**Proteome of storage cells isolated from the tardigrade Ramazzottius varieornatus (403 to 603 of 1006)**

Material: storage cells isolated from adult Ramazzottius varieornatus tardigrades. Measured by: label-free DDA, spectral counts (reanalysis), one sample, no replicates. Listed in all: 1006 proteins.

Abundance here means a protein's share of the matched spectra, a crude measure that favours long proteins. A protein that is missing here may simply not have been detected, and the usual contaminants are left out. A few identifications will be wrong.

| Gene | Name | Share (%) |
| --- | --- | --- |
| RvY_04795-1 | Aldose 1-epimerase | 0.069 |
| RvY_06028-1 | Uncharacterized protein | 0.069 |
| RvY_05568-1 | Isoleucine--tRNA ligase, cytoplasmic | 0.069 |
| RvY_03753-1 | phosphoglycerate mutase (2,3-diphosphoglycerate-independent) | 0.069 |
| RvY_01622-1 | Coatomer subunit gamma | 0.069 |
| RvY_00406-1 | Uncharacterized protein | 0.069 |
| RvY_18561-1 | threonine--tRNA ligase | 0.069 |
| RvY_17755-1 | Adenylosuccinate synthetase | 0.069 |
| RvY_17075-1 | type I protein arginine methyltransferase | 0.069 |
| RvY_13500-1 | Large ribosomal subunit protein uL2 | 0.069 |
| RvY_13520-1 | 2-oxoisovalerate dehydrogenase subunit alpha | 0.069 |
| RvY_12982-1 | Uncharacterized protein | 0.069 |
| RvY_11047-1 | PDZ domain-containing protein | 0.069 |
| RvY_08619 | Alpha-actinin, sarcomeric | 0.069 |
| RvY_01623-1 | ABC transporter domain-containing protein | 0.069 |
| RvY_11777-1 | Cytochrome b5 heme-binding domain-containing protein | 0.069 |
| RvY_00973-1 | Aquaporin-3 | 0.069 |
| RvY_13444-1 | Peptidase M16 N-terminal domain-containing protein | 0.069 |
| RvY_15827-1 | Cytochrome P450 | 0.069 |
| RvY_13652-1 | BPTI/Kunitz inhibitor domain-containing protein | 0.069 |
| RvY_19221-1 | Uncharacterized protein | 0.069 |
| RvY_18606-1 | Uncharacterized protein | 0.069 |
| RvY_16965-1 | Tyrosine--tRNA ligase | 0.069 |
| RvY_18073-1 | methylmalonyl-CoA mutase | 0.069 |
| RvY_14984-1 | Reticulon-like protein | 0.069 |
| RvY_14554-1 | Enoyl reductase (ER) domain-containing protein | 0.069 |
| RvY_16276-1 | UDP-glucuronosyltransferase | 0.069 |
| RvY_17338-1 | glutathione transferase | 0.069 |
| RvY_16132-1 | SEA domain-containing protein | 0.069 |
| RvY_12713-1 | EF-hand domain-containing protein | 0.069 |
| RvY_14355-1 | Pre-mRNA-processing factor 19 | 0.069 |
| RvY_14411-1 | Uncharacterized protein | 0.069 |
| RvY_14488-1 | Phosphomannomutase | 0.069 |
| RvY_15730-1 | Large ribosomal subunit protein P2 | 0.069 |
| RvY_19256-1 | Cytochrome P450 | 0.069 |
| RvY_14921-1 | S-(hydroxymethyl)glutathione dehydrogenase | 0.069 |
| RvY_15380 | FABP5 | 0.069 |
| RvY_03505-1 | 14-3-3 domain-containing protein | 0.059 |
| RvY_02765-1 | Uncharacterized protein | 0.059 |
| RvY_03354 | Probable glycerol kinase | 0.059 |
| RvY_18233 | Uncharacterized protein | 0.059 |
| RvY_00454 | NADPH-dependent FMN reductase-like domain-containing protein | 0.059 |
| RvY_01489-1 | Ig-like domain-containing protein | 0.059 |
| RvY_16884-1 | Dehydrogenase/reductase SDR family member 11 | 0.059 |
| RvY_10893-1 | Superoxide dismutase | 0.059 |
| RvY_01600-1 | Large ribosomal subunit protein uL16 | 0.059 |
| RvY_17173-1 | Uncharacterized protein | 0.059 |
| RvY_12766-1 | Lipoprotein | 0.059 |
| RvY_15965-1 | MIT domain-containing protein | 0.059 |
| RvY_18006-1 | Attacin C-terminal domain-containing protein | 0.059 |
| RvY_17831-1 | Large ribosomal subunit protein eL21 | 0.059 |
| RvY_17172-1 | Sema domain-containing protein | 0.059 |
| RvY_08121-1 | Uncharacterized protein | 0.059 |
| RvY_16777-1 | Enoyl reductase (ER) domain-containing protein | 0.059 |
| RvY_15952-1 | ATP-dependent 6-phosphofructokinase | 0.059 |
| RvY_15802-1 | Uncharacterized protein | 0.059 |
| RvY_05214-1 | Dolichyl-diphosphooligosaccharide--protein glycosyltransferase subunit 1 | 0.059 |
| RvY_17053-1 | EF-hand domain-containing protein | 0.059 |
| RvY_07382-1 | ADP-ribosylation factor-related protein 1 | 0.059 |
| RvY_18510-1 | Glutamine synthetase | 0.059 |
| RvY_01315-1 | Uncharacterized protein | 0.059 |
| RvY_00798-1 | Calponin-homology (CH) domain-containing protein | 0.059 |
| RvY_17894-1 | Hemerythrin-like domain-containing protein | 0.059 |
| RvY_14178-1 | Dynein light chain | 0.059 |
| RvY_01561-1 | SAHS3 | 0.059 |
| RvY_08150-1 | 40S ribosomal protein S24 | 0.059 |
| RvY_09258-1 | Plectin/eS10 N-terminal domain-containing protein | 0.059 |
| RvY_07631-1 | 26S proteasome non-ATPase regulatory subunit 6 | 0.059 |
| RvY_18283-1 | IST1 homolog | 0.059 |
| RvY_06734-1 | Chitin-binding type-2 domain-containing protein | 0.059 |
| RvY_18895-1 | Uncharacterized protein | 0.059 |
| RvY_15407-1 | Large ribosomal subunit protein uL23 N-terminal domain-containing protein | 0.059 |
| RvY_15913-1 | Major facilitator superfamily (MFS) profile domain-containing protein | 0.059 |
| RvY_12540 | PAW domain-containing protein | 0.059 |
| RvY_12742-1 | Uncharacterized protein | 0.059 |
| RvY_12315 | RRM domain-containing protein | 0.059 |
| RvY_08665-1 | HSP20-6 | 0.059 |
| RvY_10160-1 | Peptidase C1A papain C-terminal domain-containing protein | 0.059 |
| RvY_15405-1 | KOW domain-containing protein | 0.059 |
| RvY_15460-1 | Tubulin alpha chain | 0.059 |
| RvY_14508-1 | Cystathionine beta-synthase | 0.059 |
| RvY_00774-1 | C-type lectin domain-containing protein | 0.059 |
| RvY_05835-1 | Uncharacterized protein | 0.059 |
| RvY_04866-1 | Aromatic amino acid beta-eliminating lyase/threonine aldolase domain-containing protein | 0.059 |
| RvY_04610-1 | Nicotinamide/nicotinic acid mononucleotide adenylyltransferase 3 | 0.059 |
| RvY_04089-1 | AB hydrolase-1 domain-containing protein | 0.059 |
| RvY_02554 | ACB domain-containing protein | 0.059 |
| RvY_12682-1 | HSP70-11 | 0.059 |
| RvY_00809-1 | MICOS complex subunit MIC60 | 0.059 |
| RvY_03176-1 | Eukaryotic translation initiation factor 3 subunit D | 0.059 |
| RvY_00754-1 | phenylalanine 4-monooxygenase | 0.059 |
| RvY_02514-1 | S-formylglutathione hydrolase | 0.059 |
| RvY_01104-1 | Major facilitator superfamily (MFS) profile domain-containing protein | 0.059 |
| RvY_00731-1 | K Homology domain-containing protein | 0.059 |
| RvY_06267-1 | Aminopeptidase | 0.059 |
| RvY_19303-1 | acetyl-CoA C-acyltransferase | 0.059 |
| RvY_09993-1 | 26S proteasome regulatory subunit 8 | 0.059 |
| RvY_08708-1 | carbonyl reductase (NADPH) | 0.059 |
| RvY_05611-1 | vesicle-fusing ATPase | 0.059 |
| RvY_16828-1 | NADP-dependent oxidoreductase domain-containing protein | 0.059 |
| RvY_16160-1 | ATP-citrate synthase | 0.059 |
| RvY_05419-1 | PCI domain-containing protein | 0.059 |
| RvY_05791 | L-type lectin-like domain-containing protein | 0.059 |
| RvY_13051-1 | EF-hand domain-containing protein | 0.059 |
| RvY_14925-1 | NADH-ubiquinone oxidoreductase 75 kDa subunit, mitochondrial | 0.059 |
| RvY_15538-1 | Prohibitin | 0.059 |
| RvY_03409-1 | Large ribosomal subunit protein eL22 | 0.059 |
| RvY_01074-1 | Uncharacterized protein | 0.059 |
| RvY_06324 | Annexin | 0.059 |
| RvY_04937-1 | Uncharacterized protein | 0.059 |
| RvY_13510-1 | Medium-chain acyl-CoA ligase ACSF2, mitochondrial | 0.059 |
| RvY_08508 | Uncharacterized protein | 0.059 |
| RvY_08551-1 | S-adenosylmethionine synthase | 0.059 |
| RvY_08978-1 | Ubiquitin carboxyl-terminal hydrolase | 0.059 |
| RvY_09603-1 | Glucosidase 2 subunit beta | 0.059 |
| RvY_10163-1 | UTP--glucose-1-phosphate uridylyltransferase | 0.059 |
| RvY_08741-1 | Perilipin | 0.059 |
| RvY_14805-1 | Uncharacterized protein | 0.059 |
| RvY_00979-1 | thioredoxin-dependent peroxiredoxin | 0.059 |
| RvY_01265 | carbonyl reductase (NADPH) | 0.059 |
| RvY_02602-1 | ADP/ATP translocase | 0.059 |
| RvY_04953-1 | Uncharacterized protein | 0.059 |
| RvY_05846-1 | Glycosyl hydrolase family 38 C-terminal domain-containing protein | 0.059 |
| RvY_07712-1 | NADP-dependent oxidoreductase domain-containing protein | 0.059 |
| RvY_08222-1 | Uncharacterized protein | 0.059 |
| RvY_07438 | carbonyl reductase (NADPH) | 0.059 |
| RvY_06405-1 | UBA domain-containing protein | 0.059 |
| RvY_10395-1 | Mitochondrial-processing peptidase subunit beta | 0.059 |
| RvY_09073-1 | EF-hand domain-containing protein | 0.059 |
| RvY_07828-1 | BtpA | 0.059 |
| RvY_09433 | Uncharacterized protein | 0.059 |
| RvY_08984 | Chitin-binding type-2 domain-containing protein | 0.059 |
| RvY_13967-1 | Tr-type G domain-containing protein | 0.049 |
| RvY_18445-1 | RNA-splicing ligase RtcB homolog | 0.049 |
| RvY_12754-1 | Peptidase M1 leukotriene A4 hydrolase/aminopeptidase C-terminal domain-containing protein | 0.049 |
| RvY_12917-1 | Eukaryotic translation initiation factor 5A | 0.049 |
| RvY_17604-1 | Sorting nexin-3 | 0.049 |
| RvY_13923-1 | Dolichyl-diphosphooligosaccharide--protein glycosyltransferase subunit 2 | 0.049 |
| RvY_17622-1 | Microtubule-associated protein Jupiter | 0.049 |
| RvY_18926-1 | Fructose-1,6-bisphosphatase isozyme 2 | 0.049 |
| RvY_18535 | FAD dependent oxidoreductase domain-containing protein | 0.049 |
| RvY_16498-1 | Uncharacterized protein | 0.049 |
| RvY_16731 | Uncharacterized protein | 0.049 |
| RvY_18260-1 | MSP domain-containing protein | 0.049 |
| RvY_15454-1 | Histone H4 | 0.049 |
| RvY_16113-1 | PurE domain-containing protein | 0.049 |
| RvY_16589-1 | Small ribosomal subunit protein uS10 | 0.049 |
| RvY_16375-1 | Uncharacterized protein | 0.049 |
| RvY_14043-1 | Death-associated protein 1 | 0.049 |
| RvY_14005-1 | Tumor protein D52 | 0.049 |
| RvY_16524-1 | Large ribosomal subunit protein uL14 | 0.049 |
| RvY_09961-1 | Citrate synthase | 0.049 |
| RvY_11195-1 | Vacuolar proton pump subunit B | 0.049 |
| RvY_01605-1 | Small ribosomal subunit protein uS9 | 0.049 |
| RvY_16562-1 | Neurotransmitter-gated ion-channel ligand-binding domain-containing protein | 0.049 |
| RvY_18424-1 | Uncharacterized protein | 0.049 |
| RvY_19510-1 | 60S ribosomal protein L32 | 0.049 |
| RvY_19496-0 | Small ribosomal subunit protein eS8 | 0.049 |
| RvY_17065-1 | 40S ribosomal protein S12 | 0.049 |
| RvY_16233-1 | Uncharacterized protein | 0.049 |
| RvY_14333-1 | mitogen-activated protein kinase | 0.049 |
| RvY_15451-1 | Histone H2B | 0.049 |
| RvY_14973 | cAMP-dependent protein kinase | 0.049 |
| RvY_12784-1 | E1 ubiquitin-activating enzyme | 0.049 |
| RvY_11101-1 | Uncharacterized protein | 0.049 |
| RvY_12712-1 | EF-hand domain-containing protein | 0.049 |
| RvY_09404-1 | Ribosomal protein L15 | 0.049 |
| RvY_11503 | Papilin | 0.049 |
| RvY_06178-1 | PITH domain-containing protein | 0.049 |
| RvY_07975-1 | Metalloendopeptidase | 0.049 |
| RvY_07825-1 | Uncharacterized protein | 0.049 |
| RvY_04109-1 | Cyclase | 0.049 |
| RvY_05937-1 | Chitin-binding type-2 domain-containing protein | 0.049 |
| RvY_04960-1 | Hydroxysteroid 11-beta-dehydrogenase 1-like protein | 0.049 |
| RvY_05693-1 | Large ribosomal subunit protein eL18 | 0.049 |
| RvY_04239-1 | 26S proteasome non-ATPase regulatory subunit 4 | 0.049 |
| RvY_00639-1 | Large ribosomal subunit protein uL6 | 0.049 |
| RvY_01180-1 | LIM zinc-binding domain-containing protein | 0.049 |
| RvY_00947-1 | Oligomycin sensitivity conferral protein | 0.049 |
| RvY_14449-1 | 60S ribosomal protein L7a | 0.049 |
| RvY_16313-1 | Peptidase S9 prolyl oligopeptidase catalytic domain-containing protein | 0.049 |
| RvY_14291-1 | PAT complex subunit CCDC47 | 0.049 |
| RvY_04141-1 | N-acetyl-D-glucosamine kinase | 0.049 |
| RvY_00237-1 | Uncharacterized protein | 0.049 |
| RvY_02474-1 | peptidylprolyl isomerase | 0.049 |
| RvY_00769-1 | Uncharacterized protein | 0.049 |
| RvY_02926-1 | Homogentisate 1,2-dioxygenase | 0.049 |
| RvY_02197-1 | Dihydrolipoamide acetyltransferase component of pyruvate dehydrogenase complex | 0.049 |
| RvY_03638-1 | FABP4 | 0.049 |
| RvY_02084-1 | Putative alpha-L-fucosidase | 0.049 |
| RvY_02145-1 | 60S ribosomal protein L27 | 0.049 |
| RvY_04905 | Uncharacterized protein | 0.049 |
| RvY_05197-1 | Uncharacterized protein | 0.049 |
| RvY_03892-1 | Thioredoxin domain-containing protein | 0.049 |
| RvY_05631-1 | DNA sliding clamp PCNA | 0.049 |
| RvY_03858-1 | CUB domain-containing protein | 0.049 |
| RvY_04382-1 | Phosphoacetylglucosamine mutase | 0.049 |
| RvY_05705-1 | GTP:AMP phosphotransferase, mitochondrial | 0.049 |
| RvY_02526 | Troponin T | 0.049 |
| RvY_00690 | Sidoreflexin | 0.049 |
| RvY_01241-1 | LIM zinc-binding domain-containing protein | 0.049 |